Protein BMH2 (BMH2), Saccharomyces cerevisiae [P34730]

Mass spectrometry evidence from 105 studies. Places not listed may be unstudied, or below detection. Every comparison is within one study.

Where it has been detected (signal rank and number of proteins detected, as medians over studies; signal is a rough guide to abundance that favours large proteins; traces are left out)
• meiotic cells [no. 27 of 2600 (1 study)]
• cultured cells [no. 360 of 2800 (93 studies, middle half 200 to 550)]
• colonies [no. 430 of 2500 (1 study)]
• yeast bread (Triticum aestivum with Saccharomyces cerevisiae) [no. 740 of 1400 (1 study)]

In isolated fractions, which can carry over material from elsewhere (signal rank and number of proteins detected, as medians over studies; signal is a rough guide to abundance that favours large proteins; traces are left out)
• cultured cells, cytosol [no. 240 of 2600 (1 study)]
• cultured cells, soluble fraction [no. 300 of 1800 (3 studies, 46 to 620)]
• cultured cells, 12,000 g pellet [no. 470 of 3600 (1 study)]
• cultured cells, mitochondria [no. 470 of 3300 (2 studies, 190 to 750)]
• cultured cells, polysome fraction F2 (disomes) [no. 270 of 920 (1 study)]
• cultured cells, 1,000 g pellet [no. 580 of 3900 (1 study)]
• cultured cells, 24,000 g pellet [no. 560 of 3400 (1 study)]
• cultured cells, 3,000 g pellet [no. 600 of 3900 (1 study)]
• cultured cells, 6,000 g pellet [no. 640 of 4000 (1 study)]
• cultured cells, chromatin [no. 760 of 4600 (1 study)]
• cultured cells, insoluble fraction [no. 790 of 3200 (1 study)]

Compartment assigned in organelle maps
• cytosol [yeast cells]

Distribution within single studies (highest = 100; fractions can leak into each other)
• fractions of cultured cells: whole 100, ER membranes, Rtn1 immunoisolation 15, crude membranes 13, carbonate-washed membranes 8
• fractions of cultured cells: 50 kDa filter retentate 100, 100 kDa filter retentate 92, 30 kDa filter retentate 9
• fractions of cultured cells: cytosol 100, 3,000 g pellet 38, 12,000 g pellet 36, 1,000 g pellet 33, down to 78,000 g pellet 8

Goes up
• wild-type Saccharomyces cerevisiae cells grown in SCD medium; tunicamycin (4 h) vs untreated: 1.6x (n=4)
• Saccharomyces cerevisiae chemostat cultures at dilution rate 0.2 per hour; nitrogen limitation (C/N 30) vs carbon limitation: 2.5x (n=2)
• Saccharomyces cerevisiae chemostat cultures at dilution rate 0.2 per hour; nitrogen limitation (C/N 50) vs carbon limitation: 4.2x (n=2)
• Saccharomyces cerevisiae chemostat cultures at dilution rate 0.2 per hour; nitrogen limitation (C/N 115) vs carbon limitation: 5.7x (n=2)
• BY4741 yeast cells; NatA knockout vs wild type, both grown on glycerol: 3.9x (n=3)
• Saccharomyces cerevisiae cells grown in synthetic complete glucose medium; ups1Δ vs wild type: 1.6x (n=4)
• chromatin fraction of alpha-factor G1-arrested Saccharomyces cerevisiae cells; Zeocin vs untreated, in wild-type cells: 1.3x (n=3)
• diploid SK1 budding yeast cells; 5 h vs 0 h in sporulation medium: 1.6x (n=3)
• diploid SK1 budding yeast cells; 10 h vs 0 h in sporulation medium: 1.8x (n=3)
• clarified lysate of Saccharomyces cerevisiae BY4742 cells from log-phase culture; desiccated and rehydrated soluble fraction vs total lysate: 2.6x (n=3)
• Saccharomyces cerevisiae cells; ethanol vs glucose as carbon source, wild type: 1.7x (n=4)

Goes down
• soluble fraction of Saccharomyces cerevisiae cultures; 37 °C for 30 min then recovery at 25 °C vs 25 °C: 2.1x (n=3)
• Saccharomyces cerevisiae anchor-away strain cells; Hsf1 depletion with Msn2/Msn4 deletion vs control strain, at 37 °C for 30 min: 1.9x (n=3)
• Saccharomyces cerevisiae BY4741 yeast cells; spe1 deletion vs wild type, both under 6 h nitrogen starvation: 2.6x (n=4)
• Saccharomyces cerevisiae BY4741 cells grown in YPD; tif51A-3 eIF5A mutant vs wild-type, both at 25°C: 1.5x (n=3)

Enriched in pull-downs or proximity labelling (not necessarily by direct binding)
• anti-HA pull-downs from Saccharomyces cerevisiae cell lysates; HA-PUB1 mutant N pull-down vs background control pull-down: 4x (n=5)
• anti-GFP pull-downs from Saccharomyces cerevisiae cells expressing GFP or GFP-Sgt1; GFP-Sgt1 pull-down vs GFP alone, after heat shock at 42 °C for 30 min: 2.5x (n=4)
• anti-GFP pull-downs from phosphate-starved Saccharomyces cerevisiae cells; GFP-Atg11 pull-down vs GFP alone: 7.5x (n=4)
• anti-HA pull-downs from Saccharomyces cerevisiae cells grown on ethanol; HA-Gid11 pull-down vs untagged control, cells grown on ethanol: 2.6x (n=4)

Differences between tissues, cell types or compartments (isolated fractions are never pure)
• high-speed sedimentation fractions of cross-linked lysate of Saccharomyces cerevisiae cells expressing Myc-tagged Tpk3; pellet vs supernatant fraction, unstressed: 3x lower (n=3)
• Saccharomyces cerevisiae cells expressing Elo3 bait grown in SCD complete medium; Elo3-isolated ER membranes vs whole cell lysate: 5x lower (n=3)
• Saccharomyces cerevisiae cells expressing Rtn1 bait grown in SCD complete medium; Rtn1-isolated ER membranes vs whole cell lysate: 4.1x lower (n=3)

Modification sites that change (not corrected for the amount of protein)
• S104 phosphorylation (P34730): Saccharomyces cerevisiae BY4741 cells; starvation vs exponential growth: 1.9x higher (n=2)
• S33 phosphorylation (P34730): Saccharomyces cerevisiae wild-type cells grown in synthetic dextrose complete medium; nitrogen starvation vs exponential growth, wild type: 1.8x higher (n=6)